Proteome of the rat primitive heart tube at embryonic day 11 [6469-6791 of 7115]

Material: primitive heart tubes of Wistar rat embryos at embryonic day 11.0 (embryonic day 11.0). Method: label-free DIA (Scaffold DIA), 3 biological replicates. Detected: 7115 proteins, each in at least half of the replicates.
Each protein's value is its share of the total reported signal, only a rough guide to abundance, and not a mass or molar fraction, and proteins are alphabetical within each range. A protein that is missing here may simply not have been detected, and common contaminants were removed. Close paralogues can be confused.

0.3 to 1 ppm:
* A0A0G2K290 (Ig-like domain-containing protein)
* A0A0G2K4D5 (Uncharacterized protein)
* AABR07028748.1 (Gp_dh_N domain-containing protein)
* AABR07055527.1 (Nucleophosmin)
* Abcc4 (ATP-binding cassette subfamily C member 4)
* Acss2 (Propionate--CoA ligase)
* Actr3b (Actin-related protein 3B)
* Adamts12 (ADAM metallopeptidase with thrombospondin type 1 motif, 12)
* Afmid (Kynurenine formamidase)
* Aftph (Aftiphilin)
* Agfg2 (ArfGAP with FG repeats 2)
* Ahi1 (Jouberin)
* Aifm2 (Apoptosis-inducing factor, mitochondria-associated 2)
* Akap6 (A-kinase anchor protein 6)
* Aktip (AKT-interacting protein)
* Alkbh6 (Alpha-ketoglutarate-dependent dioxygenase alkB homolog 6)
* Amotl2 (Angiomotin-like protein 2)
* Angpt1 (Angiopoietin-1)
* Ankrd10 (Ankyrin repeat domain 10)
* Ap3m2 (AP-3 complex subunit mu-2)
* Aptx (Aprataxin)
* Arhgap11a (Rho GTPase-activating protein 11A)
* Arhgap32 (Rho GTPase-activating protein 32)
* Arhgef16 (LOC687105 protein)
* Arhgef26 (Rho guanine nucleotide exchange factor 26)
* Arl6ip6 (ADP-ribosylation factor-like protein 6-interacting protein 6)
* Atg101 (Autophagy-related protein 101)
* Atg14 (Beclin 1-associated autophagy-related key regulator)
* Atrip (ATR-interacting protein)
* Bahd1 (Bromo adjacent homology domain-containing 1)
* Bcl2l11 (Bcl-2-like protein 11)
* Bfar (Bifunctional apoptosis regulator)
* Blzf1 (Golgin-45)
* Braf (B-Raf proto-oncogene, serine/threonine kinase)
* Brpf1 (Bromodomain and PHD finger-containing, 1)
* Camkk2 (Calcium/calmodulin-dependent protein kinase kinase 2)
* Camkv (CaM kinase-like vesicle-associated protein)
* Casp8ap2 (Caspase 8-associated protein 2)
* Cbx8 (Chromobox 8)
* Ccnyl1 (Cyclin Y-like 1)
* Cd48 (CD48 antigen)
* Cdh6 (Cadherin-6)
* Cdk16 (Cyclin-dependent kinase 16)
* Cenpl (Centromere protein L)
* Cep112 (Centrosomal protein 112)
* Cep350 (Centrosomal protein 350)
* Cep63 (Centrosomal protein of 63 kDa)
* Cep68 (Centrosomal protein 68)
* Cfp (Complement factor properdin)
* Chfr (Checkpoint with forkhead and RING finger domains protein)
* Cir1 (Corepressor interacting with RBPJ 1)
* Cnot6l (Poly(A)-specific ribonuclease)
* Coa8 (Cytochrome c oxidase assembly factor 8)
* Coq4 (Ubiquinone biosynthesis protein COQ4 homolog, mitochondrial)
* Cox10 (Protoheme IX farnesyltransferase, mitochondrial)
* Cox19 (Cytochrome c oxidase assembly factor COX19)
* Cox4i2 (Cytochrome c oxidase subunit 4 isoform 2, mitochondrial)
* Crls1 (Cardiolipin synthase (CMP-forming))
* Cry1 (Cryptochrome-1)
* Cth (Cystathionine gamma-lyase)
* Ctnna2 (Alpha N-catenin)
* Ctu1 (Cytoplasmic tRNA 2-thiolation protein 1)
* Dbf4 (DBF4 zinc finger)
* Dcaf4 (DDB1 and CUL4-associated factor 4)
* Dennd1a (DENN domain-containing 1A)
* Dennd5a (DENN domain-containing protein 5A)
* Denr (Density-regulated protein)
* Dhrs13 (Dehydrogenase/reductase 13)
* Dhrs7 (Dehydrogenase/reductase 7)
* Dis3l (DIS3-like exonuclease 1)
* Dlg3 (Disks large homolog 3)
* Dnah5 (Dynein axonemal heavy chain 5)
* Dnase2 (Deoxyribonuclease-2-alpha)
* Donson (DNA replication fork stabilization factor DONSON)
* Dpp4 (Dipeptidyl peptidase 4)
* Dstyk (Dual serine/threonine and tyrosine protein kinase)
* Dus4l (tRNA-dihydrouridine synthase)
* Dusp11 (RNA/RNP complex-1-interacting phosphatase)
* Dusp22 (Dual specificity phosphatase 22 (Predicted), isoform CRA_a)
* Ebf3 (EBF transcription factor 3)
* Elf1 (E74-like ETS transcription factor 1)
* Ephx1 (Epoxide hydrolase 1)
* Eps8l2 (EPS8-like 2)
* Epx (Eosinophil peroxidase)
* Fam117b (Amyotrophic lateral sclerosis 2 (Juvenile) chromosome region, candidate 13 (Predicted))
* Fam8a1 (Family with sequence similarity 8, member A1)
* Fbxl20 (F-box/LRR-repeat protein 20)
* Fbxo28 (F-box protein 28)
* Fbxo7 (F-box only protein 7)
* Fchsd2 (FCH and double SH3 domains 2)
* Fgfr1op2 (FGFR1 oncogene partner 2 homolog)
* Fibp (FGF1 intracellular-binding protein)
* Fig4 (FIG4 phosphoinositide 5-phosphatase)
* Fli1 (Fli-1 proto-oncogene, ETS transcription factor)
* Foxk2 (Forkhead box K2)
* Foxo4 (Forkhead box O4)
* Frrs1 (Ferric-chelate reductase 1)
* Galnt12 (Polypeptide N-acetylgalactosaminyltransferase)
* Gbp2 (Guanylate-binding protein 2)
* Gcfc2 (GC-rich sequence DNA-binding factor 2)
* Gch1 (GTP cyclohydrolase 1)
* Gdap2 (Ganglioside-induced differentiation-associated-protein 2)
* Gins2 (DNA replication complex GINS protein PSF2)
* Gmip (Gem-interacting protein)
* Gna12 (Guanine nucleotide-binding protein subunit alpha-12)
* Gpcpd1 (Glycerophosphocholine phosphodiesterase GPCPD1)
* Gpm6a (Neuronal membrane glycoprotein M6-a)
* Gramd1a (Protein Aster-A)
* Hmgcr (3-hydroxy-3-methylglutaryl-coenzyme A reductase)
* Hps6 (BLOC-2 complex member HPS6)
* Hsd17b11 (Estradiol 17-beta-dehydrogenase 11)
* Ighv3-72l1 (Ig-like domain-containing protein)
* Ino80b (INO80 complex subunit B)
* Ino80c (INO80 complex subunit C)
* Itpr2 (Inositol 1,4,5-trisphosphate-gated calcium channel ITPR2)
* Kansl1 (KAT8 regulatory NSL complex subunit 1)
* Kat5 (Histone acetyltransferase KAT5)
* Kdm4c (Lysine demethylase 4C)
* Klhdc10 (Kelch domain-containing protein 10)
* Klhdc3 (Kelch domain-containing protein 3)
* Klhl20 (Kelch-like protein 20)
* Klhl7 (Kelch-like protein 7)
* Lacc1 (Laccase domain-containing 1)
* Lef1 (Lymphoid enhancer-binding factor 1)
* Lig4 (DNA ligase)
* Lmtk2 (Lemur tyrosine kinase 2)
* LOC100363405 (Zfp37 pseudo)
* LOC100911196 (Zinc finger protein 865-like)
* LOC108348145 (Zinc finger protein 7-like)
* LOC682206 (Similar to Zinc finger protein 208)
* Loxl1 (Lysyl oxidase homolog)
* Lrrc42 (Leucine-rich repeat-containing protein 42)
* Lrsam1 (Leucine-rich repeat and sterile alpha motif-containing 1)
* Lyrm7 (Complex III assembly factor LYRM7)
* M0RDY2 (Uncharacterized protein)
* Map3k1 (Mitogen-activated protein kinase kinase kinase 1)
* Marchf6 (RING-type E3 ubiquitin transferase)
* Mark4 (Non-specific serine/threonine protein kinase)
* Mb (Myoglobin)
* Meak7 (MTOR-associated protein, eak-7 homolog)
* Mecom (MDS1 and EVI1 complex locus)
* Med19 (Mediator of RNA polymerase II transcription subunit 19)
* Med25 (Mediator complex subunit 25)
* Mettl15 (Methyltransferase-like 15)
* Mex3c (Mex-3 RNA-binding family member C)
* Mier2 (MIER family member 2)
* Mink1 (Misshapen-like kinase 1)
* Mogat2 (Acyltransferase)
* Mplkip (M-phase-specific PLK1-interacting protein)
* Mrm1 (Mitochondrial rRNA methyltransferase 1)
* Mt2 (Metallothionein-2)
* Mtcl1 (Microtubule crosslinking factor 1)
* Mtss2 (MTSS I-BAR domain-containing 2)
* Mug2 (Murinoglobulin-2)
* Myo9a (Unconventional myosin-IXa)
* N4bp2l2 (NEDD4-binding protein 2-like 2)
* N4bp3 (Nedd4 binding protein 3)
* Nadk (NAD(+) kinase)
* Ncoa7 (Nuclear receptor coactivator 7)
* Nlk (Serine/threonine-protein kinase NLK)
* Nop10 (Nucleolar protein 10)
* Nprl3 (NPR3-like, GATOR1 complex subunit)
* Nr2c1 (Nuclear receptor subfamily 2 group C member 1)
* Nuak1 (NUAK family kinase 1)
* Nudt16 (Nudix (Nucleoside diphosphate linked moiety X)-type motif 16 (Predicted), isoform CRA_a)
* Osbpl10 (Oxysterol-binding protein)
* P80349 (Fuctinin-3)
* Pacsin1 (Protein kinase C and casein kinase substrate in neurons protein 1)
* Pcmtd2 (Protein-L-isoaspartate (D-aspartate) O-methyltransferase domain containing 2 (Predicted), isoform CRA_b)
* Pdcd7 (Programmed cell death 7)
* Pde2a (cGMP-dependent 3',5'-cyclic phosphodiesterase)
* Pdzk1 (Na(+)/H(+) exchange regulatory cofactor NHE-RF3)
* Peak1 (Pseudopodium-enriched atypical kinase 1)
* Phf21a (PHD finger protein 21A)
* Pi4k2b (Phosphatidylinositol 4-kinase type 2-beta)
* Pik3r2 (Phosphatidylinositol 3-kinase regulatory subunit beta)
* Pip5k1c (Phosphatidylinositol 4-phosphate 5-kinase type-1 gamma)
* Pla2g4a (Cytosolic phospholipase A2)
* Plbd1 (Phospholipase B-like 1)
* Plekha8 (Pleckstrin homology domain-containing family A member 8)
* Plekhg1 (Pleckstrin homology and RhoGEF domain-containing G1)
* Plekhg2 (Pleckstrin homology and RhoGEF domain-containing G2)
* Plekhg3 (Pleckstrin homology and RhoGEF domain-containing G3)
* Plxna3 (Plexin-A3)
* Pnisr (PNN-interacting serine and arginine-rich protein)
* Polr2j (Polymerase (RNA) II (DNA directed) polypeptide J (Predicted))
* Pomgnt1 (Protein O-linked-mannose beta-1,2-N-acetylglucosaminyltransferase 1)
* Pomt1 (Protein O-mannosyl-transferase 1)
* Prag1 (Inactive tyrosine-protein kinase PRAG1)
* Prdm10 (PR domain zinc finger protein 10)
* Prrg3 (Transmembrane gamma-carboxyglutamic acid protein 3-like)
* Ptp4a2 (Protein tyrosine phosphatase type IVA 2)
* Pus7l (Pseudouridine synthase 7-like)
* Pwwp3b (Melanoma associated antigen (Mutated) 1-like 1)
* Q5XII8 (Protein C1orf43 homolog)
* Rac3 (Rac family small GTPase 3)
* Rasgrp2 (RAS guanyl-releasing protein 2)
* Rassf1 (Ras association (RalGDS/AF-6) domain family 1, isoform CRA_b)
* Rbl1 (Retinoblastoma-like protein 1)
* Rbm18 (Probable RNA-binding protein 18)
* Rbm42 (RNA-binding protein 42)
* rCG_21066
* Rcor3 (REST corepressor 3)
* Recql4 (DNA helicase)
* Reln (Reelin)
* Retreg1 (Reticulophagy regulator 1)
* RGD1304728 (Similar to 4933427D14Rik protein)
* RGD1560633 (60S ribosomal protein L27a)
* RGD1563352 (Similar to ribosomal protein S11)
* RGD1565498 (KICSTOR subunit 2)
* Rhou (Ras homolog family member U)
* Rnf149 (Ring finger protein 149)
* Rp2 (Protein XRP2)
* Rps20 (Small ribosomal subunit protein uS10)
* Rrm2b (Ribonucleotide reductase M2 B (TP53 inducible) (Predicted))
* Rtn1 (Reticulon-1)
* S100a8 (Protein S100-A8)
* Scarf1 (Scavenger receptor class F, member 1)
* Scin (Adseverin)
* Scube3 (Signal peptide, CUB domain and EGF-like domain-containing 3)
* Secisbp2 (Selenocysteine insertion sequence-binding protein 2)
* Senp5l1 (ULP_PROTEASE domain-containing protein)
* Sergef (Secretion-regulating guanine nucleotide exchange factor)
* Serpinb10 (Serpin B10)
* Sgo1 (Shugoshin 1)
* Sh3bp2 (SH3-domain-binding protein 2)
* Sh3gl2 (Endophilin-A1)
* Sipa1l3 (Signal-induced proliferation-associated 1 like 3)
* Sirpa (Tyrosine-protein phosphatase non-receptor type substrate 1)
* Siva1 (Apoptosis regulatory protein Siva)
* Slc12a6 (RCG27287, isoform CRA_a)
* Slc20a2 (Sodium-dependent phosphate transporter 2)
* Slc25a30 (Kidney mitochondrial carrier protein 1)
* Slc35f6 (Solute carrier family 35 member F6)
* Slc38a5 (Sodium-coupled neutral amino acid transporter 5)
* Slc38a7 (Sodium-coupled neutral amino acid transporter 7)
* Sowahc
* Sox11 (Transcription factor SOX-11)
* Sox13 (SRY (Sex determining region Y)-box 13 (Predicted), isoform CRA_a)
* Sox9 (Transcription factor SOX-9)
* Spg11 (SPG11 vesicle-trafficking-associated, spatacsin)
* Sphk1 (Sphingosine kinase 1)
* Spop (Speckle type BTB/POZ protein)
* Ssbl1 (Small RNA binding exonuclease protection factor La like 1)
* Stk11 (Serine/threonine-protein kinase STK11)
* Stk25 (Serine/threonine kinase 25)
* Ston2 (Stonin-2)
* Stx3 (Syntaxin-3)
* Supt7l (SPT7-like, STAGA complex subunit gamma)
* Syk (Tyrosine-protein kinase SYK)
* Syvn1 (RING-type E3 ubiquitin transferase)
* Taco1 (Translational activator of cytochrome c oxidase 1)
* Tada1 (Transcriptional adapter 1)
* Tal1 (TAL bHLH transcription factor 1, erythroid differentiation factor)
* Tatdn2 (Similar to TatD DNase domain containing 2)
* Taz (Tafazzin family protein)
* Tbc1d7 (TBC1 domain family member 7)
* Tbc1d9 (TBC1 domain family member 9)
* Tceal5 (RCG20041, isoform CRA_a)
* Tceal9 (Transcription elongation factor A-like 9)
* Tedc2 (LOC100158225 protein)
* Terf2ip (Telomeric repeat-binding factor 2-interacting protein 1)
* Tgif2 (RCG37402, isoform CRA_a)
* Thnsl2 (Threonine synthase-like 2)
* Ticrr (TOPBP1-interacting checkpoint and replication regulator)
* Tk2 (Thymidine kinase 2)
* Tlcd1 (TLC domain-containing protein 1)
* Tle4 (Transducin-like enhancer protein 4)
* Tmem129 (Tmem129 protein)
* Tmem131l (Transmembrane 131-like)
* Tnfaip2 (Similar to Tumor necrosis factor, alpha-induced protein 2 (Primary response gene B94 protein), isoform CRA_a)
* Tnrc6c (Trinucleotide repeat-containing adaptor 6C)
* Top3a (DNA topoisomerase)
* Tpbg (Trophoblast glycoprotein)
* Tradd (Tumor necrosis factor receptor type 1-associated DEATH domain protein)
* Trdmt1 (tRNA (cytosine(38)-C(5))-methyltransferase)
* Trmu (Mitochondrial tRNA-specific 2-thiouridylase 1)
* Tstd2 (Thiosulfate sulfurtransferase/rhodanese-like domain-containing protein 2)
* Ttc17 (Tetratricopeptide repeat protein 17)
* Ttll4 (Tubulin tyrosine ligase-like 4)
* Ttyh3 (Protein tweety homolog)
* Tubgcp6 (Tubulin, gamma complex-associated protein 6)
* Tulp3 (Tubby-like protein)
* Unc5c (Netrin receptor UNC5C)
* Usp12 (Ubiquitin-specific peptidase 12)
* Usp33 (Ubiquitin carboxyl-terminal hydrolase)
* Uxt (Protein UXT)
* Vgll4 (Vestigial like 4 (Drosophila))
* Vps26c (Down syndrome critical region gene 3 (Predicted), isoform CRA_c)
* Wnk3 (Non-specific serine/threonine protein kinase)
* Wnk4 (Serine/threonine-protein kinase WNK4)
* Wwtr1 (Transcriptional co-activator with PDZ-binding motif (TA)Z, isoform CRA_b)
* Xdh (Xanthine dehydrogenase/oxidase)
* Xylt2 (Xylosyltransferase 2)
* Zbed4 (Zinc finger, BED-type-containing 4)
* Zbtb9 (Zinc finger and BTB domain-containing 9)
* Zc4h2 (Zc4h2 protein)
* Zcchc2 (Zinc finger CCHC domain-containing protein 2)
* Zdhhc5 (Palmitoyltransferase ZDHHC5)
* Zfp11 (Zinc finger protein 11)
* Zfp131 (Zfp131 protein)
* Zfp146 (Zinc finger protein OZF-like)
* Zfp157 (Zinc finger protein 157)
* Zfp184 (Zinc finger protein 184)
* Zfp185 (Zinc finger protein 185)
* Zfp2 (Zinc finger protein 2)
* Zfp263 (Zinc finger protein 263)
* Zfp280b (Zinc finger protein 280B)
* Zfp280d (Similar to suppressor of hairy wing homolog 4 isoform 1 (Predicted), isoform CRA_b)
* Zfp330 (Nucleolar autoantigen 36)
* Zfp503 (Zinc finger protein 503)
* Zfp646 (Zinc finger protein 646)
* Zfp68 (Zinc finger protein 68)
* Zfp82 (Zinc finger protein 82)
* Zfp958 (Arg3.1/Arc mRNA-binding zinc finger protein)
* Zfyve26 (Zinc finger FYVE domain-containing protein 26)
* Zkscan8 (Zinc finger protein 192 (Predicted), isoform CRA_a)
* Zmym1 (Zinc finger MYM-type containing 1)
* Zmym3 (Zinc finger MYM-type-containing 3)
* Znf143 (Zinc finger protein 143)
* Znf354b (Zinc finger protein 354B)
* Znf574 (Zinc finger protein 574)
* Zranb3 (Zinc finger RANBP2-type-containing 3)